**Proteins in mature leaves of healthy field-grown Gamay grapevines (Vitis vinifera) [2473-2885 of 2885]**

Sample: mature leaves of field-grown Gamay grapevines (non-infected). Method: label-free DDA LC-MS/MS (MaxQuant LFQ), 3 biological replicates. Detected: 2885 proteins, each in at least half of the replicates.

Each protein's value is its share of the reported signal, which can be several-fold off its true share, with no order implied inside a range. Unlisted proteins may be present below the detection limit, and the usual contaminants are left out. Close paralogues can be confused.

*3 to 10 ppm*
Uncharacterized protein (ADH2); Basic endochitinase (CHIT1B); Flavonoid-3-hydroxylase (F3'H); Small ribosomal subunit protein uS2c (rps2); Polyadenylate-binding protein (VITISV_004873); Uncharacterized protein (VITISV_008657); Uncharacterized protein (VITISV_009566); RING-type E3 ubiquitin transferase (VITISV_014258); Uncharacterized protein (VITISV_015143); Uncharacterized protein (VITISV_018341); MPN domain-containing protein (VITISV_019851); 26S proteasome non-ATPase regulatory subunit 1 homolog (VITISV_021939); Retrotransposon gag domain-containing protein (VITISV_024224); Uncharacterized protein (VITISV_027042); Bifunctional inhibitor/plant lipid transfer protein/seed storage helical domain-containing protein (VITISV_027707); Ras-related protein RABC1 (VITISV_027716); CRIB domain-containing protein (VITISV_028820); UDP-N-acetylglucosamine--dolichyl-phosphate N-acetylglucosaminephosphotransferase (VITISV_029294).
protein-serine/threonine phosphatase (VITISV_029655); Amidase domain-containing protein (VITISV_029831); 4-hydroxyphenylpyruvate dioxygenase (VITISV_033518); Nop domain-containing protein (VITISV_038844); UV-B-induced protein, chloroplastic (VITISV_039448); Vacuolar protein sorting-associated protein 35 (VITISV_041912); Cupin type-2 domain-containing protein (VIT_00s0204g00040); Sm protein F (VIT_00s0220g00030); t-SNARE coiled-coil homology domain-containing protein (VIT_00s0227g00170); Succinate dehydrogenase assembly factor 2, mitochondrial (VIT_00s0283g00060); Peptidase A1 domain-containing protein (VIT_00s0429g00040); Cellulose synthase-like protein E6 (VIT_00s1349g00010); Uncharacterized protein (VIT_00s1463g00010); Uncharacterized protein (VIT_01s0010g01220); 3-oxoacyl-[acyl-carrier-protein] reductase (VIT_01s0010g02670); Pterin-binding domain-containing protein (VIT_01s0011g00230); Carboxypeptidase (VIT_01s0011g02000); PB1 domain-containing protein (VIT_01s0011g04140).
Uncharacterized protein (VIT_01s0011g05730); IAA-alanine resistance protein 1 (VIT_01s0011g06340); Transmembrane 9 superfamily member (VIT_01s0011g06540); Glycine-rich protein (VIT_01s0026g01470); Methyltransferase type 11 domain-containing protein (VIT_01s0026g02640); Single-stranded DNA binding protein Ssb-like OB fold domain-containing protein (VIT_01s0127g00840); NADH dehydrogenase [ubiquinone] 1 beta subcomplex subunit 7 (VIT_01s0137g00010); T-complex protein 1 subunit epsilon (VIT_01s0137g00250); Uncharacterized protein (VIT_01s0150g00280); Lon protease homolog 2, peroxisomal (VIT_02s0012g00310); phosphomevalonate kinase (VIT_02s0012g02530); Histidine kinase/HSP90-like ATPase domain-containing protein (VIT_02s0025g00280); NAD-dependent epimerase/dehydratase domain-containing protein (VIT_02s0025g01260); Nucleoporin autopeptidase (VIT_02s0025g03150); GMP synthase [glutamine-hydrolyzing] (VIT_02s0025g03430); C2 domain-containing protein (VIT_02s0025g04350); Glyoxylate/hydroxypyruvate reductase HPR3 (VIT_02s0025g04750); CobW C-terminal domain-containing protein (VIT_02s0033g00320).
ACB domain-containing protein (VIT_02s0033g01330); Peptidyl-prolyl cis-trans isomerase (VIT_03s0038g01930); MPN domain-containing protein (VIT_03s0038g04360); Alpha-L-fucosidase 2 (VIT_03s0091g00240); PB1 domain-containing protein (VIT_03s0097g00600); NADH:ubiquinone oxidoreductase-like 20kDa subunit domain-containing protein (VIT_04s0008g00830); histone deacetylase (VIT_04s0008g00910); La protein 1 (VIT_04s0008g03800); Histone H2A (VIT_04s0008g04700); Homeobox protein knotted-1-like 3 (VIT_04s0008g06130); Protein LUTEIN DEFICIENT 5, chloroplastic (VIT_04s0023g00080); ABC transporter domain-containing protein (VIT_04s0023g00290); Biotin carboxyl carrier protein of acetyl-CoA carboxylase (VIT_04s0023g00760); Serine protease EDA2 (VIT_04s0023g03020); 3-methyl-2-oxobutanoate dehydrogenase (2-methylpropanoyl-transferring) (VIT_04s0044g01490); Ubiquitin-like domain-containing protein (VIT_04s0210g00220); t-SNARE coiled-coil homology domain-containing protein (VIT_05s0020g00750); Cellulose synthase-like protein G2 (VIT_05s0020g05060).
UBA domain-containing protein (VIT_05s0029g01370); Eukaryotic translation initiation factor isoform 4E (VIT_05s0049g01770); Hydroxyethylthiazole kinase (VIT_05s0051g00410); Protein transport protein SEC23 (VIT_05s0062g00130); Membrane-associated 30 kDa protein, chloroplastic (VIT_05s0094g00150); Protein YIF1B (VIT_05s0102g00730); Glucosidase 2 subunit beta (VIT_06s0004g00140); 3-methyl-2-oxobutanoate dehydrogenase (2-methylpropanoyl-transferring) (VIT_06s0004g00190); Lipoxygenase (VIT_06s0004g01480); Thioredoxin domain-containing protein (VIT_06s0004g03250); Actin (VIT_06s0004g04570); Mitochondrial import inner membrane translocase subunit (VIT_06s0004g04720); non-specific serine/threonine protein kinase (VIT_06s0004g05810); Proliferating cell nuclear antigen (VIT_06s0004g05920); Major facilitator superfamily (MFS) profile domain-containing protein (VIT_06s0004g06040); Small ribosomal subunit protein mS29 (VIT_06s0004g07560); Uncharacterized protein (VIT_06s0009g01020); Nuclear cap-binding protein subunit 1 (VIT_06s0009g03810).
Rieske domain-containing protein (VIT_06s0061g00790); N-carbamoylputrescine amidase (VIT_06s0080g00560); glutathione transferase (VIT_07s0005g00010); 60S ribosomal protein L22-2 (VIT_07s0005g00560); Protein TolB (VIT_07s0005g02130); Coenzyme Q-binding protein COQ10 START domain-containing protein (VIT_07s0005g02400); RRM domain-containing protein (VIT_07s0005g03980); P-type ATPase A domain-containing protein (VIT_07s0129g01040); Signal recognition particle 9 kDa protein (VIT_07s0141g00660); 40S ribosomal protein S14 (VIT_08s0007g03020); Uncharacterized protein (VIT_08s0007g03770); Nicotinate N-methyltransferase 1 (VIT_08s0007g04520); Pyruvate kinase (VIT_08s0007g05490); Importin N-terminal domain-containing protein (VIT_08s0058g00270); 40S ribosomal protein S29 (VIT_09s0002g00970); G-patch domain-containing protein (VIT_09s0002g01640); Survival protein SurE-like phosphatase/nucleotidase domain-containing protein (VIT_09s0002g01650); Transmembrane 9 superfamily member (VIT_09s0002g02140).
Ras-related protein RHN1 (VIT_09s0002g04600); Fe2OG dioxygenase domain-containing protein (VIT_09s0002g08090); Ubiquitin receptor RAD23 (VIT_09s0018g01400); non-specific serine/threonine protein kinase (VIT_10s0003g01940); Ornithine aminotransferase (VIT_10s0003g03870); Dihydroorotate dehydrogenase (quinone), mitochondrial (VIT_10s0042g00140); Large ribosomal subunit protein bL17c (VIT_10s0092g00050); glutathione transferase (VIT_12s0028g00930); Vacuolar protein sorting-associated protein 20-like 2 (VIT_12s0055g00780); Protein phosphatase (VIT_12s0055g01130); Transcription factor CBF/NF-Y/archaeal histone domain-containing protein (VIT_12s0057g01010); Uncharacterized protein (VIT_12s0142g00190); EF-hand domain-containing protein (VIT_13s0019g03870); tRNA-binding domain-containing protein (VIT_13s0067g03060); Cysteine proteinase inhibitor (VIT_13s0084g00050); NADH dehydrogenase [ubiquinone] 1 alpha subcomplex subunit 6 (VIT_13s0084g00610); Peptidyl-prolyl cis-trans isomerase (VIT_13s0084g00620); SUN domain-containing protein (VIT_13s0175g00100).
AMP-activated protein kinase glycogen-binding domain-containing protein (VIT_14s0006g01240); AAA+ ATPase domain-containing protein (VIT_14s0030g02190); PUA domain-containing protein (VIT_14s0060g01920); Protein kinase domain-containing protein (VIT_14s0066g02250); t-SNARE coiled-coil homology domain-containing protein (VIT_14s0068g00800); Alpha-mannosidase (VIT_14s0068g01110); FAM86 N-terminal domain-containing protein (VIT_14s0128g00100); Protein YIPF (VIT_14s0128g00380); COP9 signalosome complex subunit 3 (VIT_14s0171g00270); Exocyst complex component SEC10b (VIT_15s0046g02200); RNA helicase (VIT_15s0046g03200); Pectinesterase inhibitor domain-containing protein (VIT_15s0048g00460); SS18 N-terminal domain-containing protein (VIT_15s0048g02770); Cytochrome P450 89A2 (VIT_16s0039g00900); V-type proton ATPase subunit H (VIT_16s0039g01610); Uncharacterized protein (VIT_16s0050g00880); J domain-containing protein (VIT_16s0050g01460); glutamate synthase (NADH) (VIT_16s0098g00290).
Rubredoxin-like domain-containing protein (VIT_17s0000g00110); Signal recognition particle subunit SRP68 (VIT_17s0000g00300); glycerophosphodiester phosphodiesterase (VIT_17s0000g07450); 60S ribosomal protein L27a-3 (VIT_17s0000g09110); Protein argonaute 1 (VIT_17s0053g00680); histidine--tRNA ligase (VIT_18s0001g03590); Endoplasmic reticulum-Golgi intermediate compartment protein 3 (VIT_18s0001g05270); Calcium-transporting ATPase (VIT_18s0001g09150); NmrA-like domain-containing protein (VIT_18s0001g12690); Naringenin,2-oxoglutarate 3-dioxygenase (VIT_18s0001g14310); eRF1/Pelota-like N-terminal domain-containing protein (VIT_18s0041g00730); dynamin GTPase (VIT_18s0089g00350); Chlorophyll a-b binding protein, chloroplastic (VIT_18s0122g00430); NAD-dependent epimerase/dehydratase domain-containing protein (VIT_18s0122g00620); 2,4-dienoyl-CoA reductase [(3E)-enoyl-CoA-producing] (VIT_19s0085g00500); Glyceraldehyde-3-phosphate dehydrogenase (VIT_19s0085g00600); C2 domain-containing protein (VIT_19s0090g01610).

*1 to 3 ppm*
GDP-D-mannose pyrophosphorylase (A1Y2Z2); Dihydroflavonol 4-reductase (DFR); Putative ripening-related protein (grip32); Plasma membrane aquaporin (PIP1a); Large ribosomal subunit protein bL33c (rpl33); Thioredoxin h (Trx); Ferredoxin (VITISV_002047); CTP synthase (VITISV_002058); RRM domain-containing protein (VITISV_003252); DnaJ protein-like (VITISV_005641); Protein SRC1 (VITISV_005665).
non-specific serine/threonine protein kinase (VITISV_007757); 5'-nucleotidase (VITISV_015731); alpha,alpha-trehalose-phosphate synthase (UDP-forming) (VITISV_016593); 60S ribosomal protein L13 (VITISV_018882); Kynurenine formamidase (VITISV_019335); Uncharacterized protein (VITISV_020260); peptidylprolyl isomerase (VITISV_020758); NTF2 domain-containing protein (VITISV_024360); RRM domain-containing protein (VITISV_025150); glycerophosphodiester phosphodiesterase (VITISV_027762); Uncharacterized protein (VITISV_030698).
GOST seven transmembrane domain-containing protein (VITISV_033728); isoleucine--tRNA ligase (VITISV_034773); Importin N-terminal domain-containing protein (VITISV_039692); Beta-glucosidase 44 (VITISV_040977); ABC transporter domain-containing protein (VITISV_041068); Ribosomal protein L3 (VITISV_042376); MHD domain-containing protein (VIT_00s0225g00220); Uncharacterized protein (VIT_00s0226g00170); NAD(P)H dehydrogenase (quinone) (VIT_00s0274g00090); Protein PEP-related development arrested 1, chloroplastic (VIT_00s0333g00020); Plus3 domain-containing protein (VIT_00s0370g00090).
Uncharacterized protein (VIT_00s0533g00040); Urease (VIT_01s0010g02760); Glycine cleavage system H protein (VIT_01s0011g01990); Protein plant cadmium resistance 2 (VIT_01s0011g05450); Vacuolar protein 14 C-terminal Fig4-binding domain-containing protein (VIT_01s0011g05710); CCZ1/INTU/HSP4 first Longin domain-containing protein (VIT_01s0011g06030); Annexin (VIT_01s0011g06300); AP-1 complex subunit gamma (VIT_01s0026g00310); RRM domain-containing protein (VIT_01s0026g01970); K Homology domain-containing protein (VIT_01s0026g02650); Uncharacterized protein (VIT_01s0150g00640).
SEC7 domain-containing protein (VIT_02s0012g01790); NAB domain-containing protein (VIT_02s0025g01170); Uncharacterized protein (VIT_02s0025g01690); Cellulose synthase-like protein G3 (VIT_02s0025g01750); tyrosine--tRNA ligase (VIT_02s0025g03470); glutathione transferase (VIT_02s0025g03620); Corytuberine synthase (VIT_02s0025g04020); AP-4 complex subunit epsilon (VIT_02s0087g00690); DEAD-box ATP-dependent RNA helicase 21 (VIT_03s0038g00010); Phosphatidylinositol-specific phospholipase C X domain-containing protein (VIT_03s0038g02090); HECT-type E3 ubiquitin transferase (VIT_03s0038g02340).
non-specific serine/threonine protein kinase (VIT_03s0038g03270); NmrA-like domain-containing protein (VIT_03s0038g04680); Basic secretory protease (VIT_03s0091g00160); DNA-directed RNA polymerase RpoA/D/Rpb3-type domain-containing protein (VIT_03s0180g00050); ENTH domain-containing protein (VIT_04s0008g00640); PITH domain-containing protein (VIT_04s0008g00760); L-arabinokinase (VIT_04s0008g02830); RCC1-like domain-containing protein (VIT_04s0008g03320); ER membrane protein complex subunit 7 beta-sandwich domain-containing protein (VIT_04s0008g06490); Chorismate mutase (VIT_04s0008g06570); protein-serine/threonine phosphatase (VIT_04s0008g07320).
Ketoreductase domain-containing protein (VIT_04s0023g00860); Prokaryotic-type class I peptide chain release factors domain-containing protein (VIT_04s0023g00870); NAD(P)H dehydrogenase (quinone) (VIT_04s0023g01320); Uncharacterized protein (VIT_04s0043g00870); 1,4-dihydroxy-2-naphthoyl-CoA thioesterase 1 (VIT_05s0020g00970); C2 domain-containing protein (VIT_05s0020g01400); Chromatin-remodeling complex ATPase (VIT_05s0020g01780); NADP-dependent oxidoreductase domain-containing protein (VIT_05s0020g04130); Large ribosomal subunit protein bL28c (VIT_05s0049g01480); DUF7906 domain-containing protein (VIT_05s0077g00820); Ribosomal protein L19 (VIT_05s0077g01840).
1,3-beta-glucan synthase (VIT_06s0004g01200); PTM/DIR17-like Tudor domain-containing protein (VIT_06s0004g02320); MLO-like protein (VIT_06s0004g03100); Arogenate dehydratase (VIT_06s0004g03430); E3 UFM1-protein ligase 1-like (VIT_06s0004g03970); AAA+ ATPase domain-containing protein (VIT_06s0004g06120); AB hydrolase-1 domain-containing protein (VIT_06s0080g00310); RNA helicase (VIT_07s0005g01600); Agenet domain-containing protein (VIT_07s0005g01810); t-SNARE coiled-coil homology domain-containing protein (VIT_07s0005g02990); Nicotinate phosphoribosyltransferase (VIT_07s0031g00460).
Histone H2A (VIT_07s0104g00970); Flavin-containing monooxygenase (VIT_07s0104g01250); Membrane-anchored ubiquitin-fold protein (VIT_07s0104g01380); OTU domain-containing protein (VIT_07s0104g01410); FRIGIDA-like protein (VIT_07s0129g00610); RNB domain-containing protein (VIT_08s0007g00460); PI31 proteasome regulator N-terminal domain-containing protein (VIT_08s0007g01340); PX domain-containing protein (VIT_08s0007g02960); ABC transporter B family member 1 (VIT_08s0007g05060); Aminotransferase-like plant mobile domain-containing protein (VIT_08s0032g00460); t-SNARE coiled-coil homology domain-containing protein (VIT_08s0032g01150).
hydroxymethylglutaryl-CoA lyase (VIT_08s0040g01170); protein-tyrosine-phosphatase (VIT_08s0040g01270); Translin (VIT_08s0040g01630); Uncharacterized protein (VIT_08s0040g02910); Histone H2A (VIT_08s0040g03300); UBP1-associated protein 2A (VIT_08s0056g00690); Serine/threonine-protein phosphatase 2A 55 kDa regulatory subunit B (VIT_09s0002g02470); MPN domain-containing protein (VIT_09s0002g06100); Terpene cyclase/mutase family member (VIT_09s0054g01410); DUF7906 domain-containing protein (VIT_09s0070g00370); Apoptosis inhibitor 5-like protein API5 (VIT_10s0003g00670).
SH3 domain-containing protein (VIT_10s0003g02590); Uncharacterized protein (VIT_10s0003g02610); DNA-binding protein (VIT_10s0003g02790); DNA damage-binding protein 1 (VIT_10s0003g04360); KH type-2 domain-containing protein (VIT_11s0016g01380); AB hydrolase-1 domain-containing protein (VIT_11s0016g04270); Uncharacterized protein (VIT_11s0016g05820); Clu domain-containing protein (VIT_11s0037g00840); Uncharacterized protein (VIT_11s0065g00450); Fiber protein Fb15 (VIT_11s0103g00630); HTH cro/C1-type domain-containing protein (VIT_12s0028g02020).
Uncharacterized protein (VIT_12s0035g01150); Survival of motor neuron-related-splicing factor 30 (VIT_12s0035g01830); Methionine S-methyltransferase (VIT_12s0035g01920); Uncharacterized protein (VIT_12s0055g00900); Ubiquitin-like domain-containing protein (VIT_12s0059g00260); NEDD8-activating enzyme E1 regulatory subunit (VIT_12s0059g00610); Ig-like domain-containing protein (VIT_12s0134g00460); PUM-HD domain-containing protein (VIT_13s0019g02000); Signal peptidase complex subunit 2 (VIT_13s0019g03400); Exocyst complex component Sec8 (VIT_13s0019g04770); Acyl-CoA-binding domain-containing protein (VIT_13s0019g05290).
Uncharacterized protein (VIT_13s0019g05380); SnoaL-like domain-containing protein (VIT_13s0073g00160); RNA helicase (VIT_13s0156g00070); Nicastrin (VIT_14s0006g00380); RCC1-like domain-containing protein (VIT_14s0006g03240); CTLH domain-containing protein (VIT_14s0060g01680); Protein SIEVE ELEMENT OCCLUSION B (VIT_14s0066g00060); aldehyde dehydrogenase (NAD(+)) (VIT_14s0066g01550); Alpha-mannosidase (VIT_14s0066g02390); Protein arginine methyltransferase NDUFAF7 (VIT_14s0066g02600); 60S ribosomal protein L7a (VIT_14s0068g01640).
Auxin transport protein BIG (VIT_14s0083g00960); Protein TPLATE (VIT_14s0171g00280); Lysine--tRNA ligase (VIT_15s0024g00700); cyclin-dependent kinase (VIT_15s0045g00310); Clu domain-containing protein (VIT_15s0046g00740); AB hydrolase-1 domain-containing protein (VIT_15s0046g02160); RmlD-like substrate binding domain-containing protein (VIT_15s0046g03700); MSP domain-containing protein (VIT_15s0048g00220); Transducin beta-like protein 2 (VIT_15s0048g00960); ATPase ASNA1 homolog (VIT_15s0048g01100); Peptidyl-prolyl cis-trans isomerase (VIT_15s0048g01780).
Peroxisomal membrane protein 11-4 (VIT_16s0022g00470); fructokinase (VIT_16s0022g02340); RING-type E3 ubiquitin transferase (VIT_16s0039g02200); Metalloenzyme domain-containing protein (VIT_17s0000g00660); DEK-C domain-containing protein (VIT_17s0000g00960); 4-coumarate--CoA ligase-like 9 (VIT_17s0000g01790); D-aminoacyl-tRNA deacylase (VIT_17s0000g04890); Cupin type-1 domain-containing protein (VIT_17s0000g05350); Protein NRT1/ PTR family 2.11 (VIT_17s0000g05550); Uncharacterized protein (VIT_17s0000g06240); CRAL-TRIO domain-containing protein (VIT_17s0000g08850).
Molybdopterin synthase sulfur carrier subunit (VIT_18s0001g03550); HECT-type E3 ubiquitin transferase (VIT_18s0001g07810); WPP domain-containing protein (VIT_18s0001g09670); J domain-containing protein required for chloroplast accumulation response 1 (VIT_18s0001g12100); GYF domain-containing protein (VIT_18s0001g12350); Uncharacterized protein (VIT_18s0001g13370); EF-hand domain-containing protein (VIT_18s0001g13570); Uncharacterized protein (VIT_18s0041g02220); Sugar phosphate transporter domain-containing protein (VIT_18s0072g00080); RRM domain-containing protein (VIT_18s0072g00310); Exocyst complex component SEC5 (VIT_18s0072g00720).
BZIP domain-containing protein (VIT_18s0076g00330); Protein transport protein Sec61 subunit alpha (VIT_19s0014g01020); ATP synthase subunit g, mitochondrial (VIT_19s0014g04860); WPP domain-interacting protein 1 (VIT_19s0015g01790); RING-type domain-containing protein (VIT_19s0085g01000); Uncharacterized protein (VIT_19s0085g01090); Ubiquitin thioesterase OTU (VIT_19s0090g00380); Vacuolar pyrophosphatase (vpp2).

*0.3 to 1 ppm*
Transcription factor HYH (HYH); Uncharacterized protein (VITISV_006634); 60S ribosomal protein L17-2 (VITISV_011749); Uncharacterized protein (VITISV_021416); Uncharacterized protein (VITISV_033029); Uncharacterized protein (VITISV_033595); Uncharacterized protein (VITISV_034916); Methyltransferase (VITISV_040077).
GEM-like protein 5 (VIT_01s0010g01840); Purple acid phosphatase (VIT_01s0011g00470); Protein crowded nuclei 1 (VIT_01s0011g02810); Auxin efflux carrier component (VIT_01s0011g04860); THO complex subunitTHOC2 C-terminal domain-containing protein (VIT_01s0011g06090); Histone deacetylase interacting domain-containing protein (VIT_01s0026g01010); Protein kinase domain-containing protein (VIT_02s0025g02480); Uncharacterized protein (VIT_03s0091g00710).
Malic enzyme (VIT_04s0008g00180); Ribosomal RNA-processing protein 42 (VIT_04s0008g06260); pectinesterase (VIT_04s0044g01000); Prefoldin subunit 3 (VIT_05s0077g00740); Vesicle-associated membrane protein 726 (VIT_05s0136g00290); Alpha-L-arabinofuranosidase B arabinose-binding domain-containing protein (VIT_06s0004g01770); Exosome complex component RRP41-like (VIT_06s0004g02660); S1 motif domain-containing protein (VIT_06s0004g07100).
AP-2 complex subunit alpha (VIT_06s0061g01170); RNA helicase (VIT_07s0005g01770); SAP domain-containing protein (VIT_07s0031g01210); SH3 domain-containing protein (VIT_07s0031g02090); protein-serine/threonine phosphatase (VIT_07s0141g00040); starch synthase (VIT_07s0205g00110); Peptidylprolyl isomerase (VIT_08s0007g01460); Uncharacterized protein (VIT_08s0007g05170).
ABC transporter domain-containing protein (VIT_08s0032g00790); TOG domain-containing protein (VIT_08s0040g00270); UBA domain-containing protein (VIT_08s0040g01280); Nuclear pore complex protein NUP1 (VIT_11s0016g05470); TBC1 domain family member 15 (VIT_11s0016g05700); BZIP domain-containing protein (VIT_12s0035g00620); PGG domain-containing protein (VIT_12s0059g00130); Uncharacterized protein ycf45 (VIT_13s0019g05090).
Protein kinase domain-containing protein (VIT_13s0067g02030); Serine/threonine protein phosphatase 2A regulatory subunit (VIT_14s0171g00530); Embryo yellow protein (VIT_16s0022g00490); Cleavage and polyadenylation specificity factor 160 kDa subunit (VIT_16s0022g01860); CobQ/CobB/MinD/ParA nucleotide binding domain-containing protein (VIT_16s0050g01070); protein-serine/threonine phosphatase (VIT_16s0050g02570); AAA+ ATPase domain-containing protein (VIT_17s0000g01550); UDP-glycosyltransferase 89B1 (VIT_17s0000g04750).
J domain-containing protein (VIT_17s0000g06420); YbaK/aminoacyl-tRNA synthetase-associated domain-containing protein (VIT_18s0001g03250); Mannosyltransferase (VIT_19s0014g01410); non-specific serine/threonine protein kinase (VIT_19s0014g02310); EH domain-containing protein 1 (VIT_19s0090g01130); 60S ribosomal protein L18a (VIT_19s0135g00100).

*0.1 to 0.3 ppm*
AAA+ ATPase domain-containing protein (VITISV_026769); TCP domain-containing protein (VITISV_033383); alpha-glucosidase (VITISV_043773); HD/PDEase domain-containing protein (VIT_01s0011g02070); t-SNARE coiled-coil homology domain-containing protein (VIT_02s0012g01850); Homeobox protein HD1 (VIT_02s0025g04630); non-specific serine/threonine protein kinase (VIT_07s0031g03210); serine C-palmitoyltransferase (VIT_07s0130g00350); RRM domain-containing protein (VIT_14s0066g00480); Uncharacterized protein (VIT_17s0000g05730); non-specific serine/threonine protein kinase (VIT_18s0001g00180); non-specific serine/threonine protein kinase (VIT_18s0001g10310); Eukaryotic translation initiation factor 5B (VIT_18s0076g00310); Thioredoxin domain-containing protein (VIT_19s0177g00210).